Danio rerio snrnp200 Activating signal cointegrator 1 complex subunit 3

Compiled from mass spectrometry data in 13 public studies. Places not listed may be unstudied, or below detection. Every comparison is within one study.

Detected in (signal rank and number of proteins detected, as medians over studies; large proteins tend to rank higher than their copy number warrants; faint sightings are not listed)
* sperm  #290 of 4700 (1 study)
* PAC2 cells  #640 of 6400 (1 study)
* gastrointestinal tract  #520 of 1700 (1 study)
* gut  #280 of 480 (1 study)
* embryo  #680 of 2700 (2 studies, 490 to 870)
* larva  #640 of 1300 (1 study)
* testis  #620 of 1100 (1 study)
* eye  #1100 of 2700 (1 study)
* liver  #1600 of 5200 (1 study)
* ventricle  #1700 of 5000 (1 study)
* atrium  #1700 of 5300 (1 study)
* larval trunk  #2000 of 5700 (1 study)
* endothelial cells  #1200 of 2000 (1 study)